Eukaryotic translation initiation factor 3 subunit H (AGAP009204) in Anopheles gambiae [Q7PVR3]

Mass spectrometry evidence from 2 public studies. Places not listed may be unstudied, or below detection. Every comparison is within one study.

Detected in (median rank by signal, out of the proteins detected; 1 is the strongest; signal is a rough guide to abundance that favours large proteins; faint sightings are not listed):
- salivary gland; #540 of 2600 (1 study)
- salivary gland (Anopheles gambiae with Plasmodium berghei); #620 of 3000 (1 study)
- Ag55 cells (Anopheles gambiae with Autographa californica multiple nucleopolyhedrovirus); #680 of 1300 (1 study)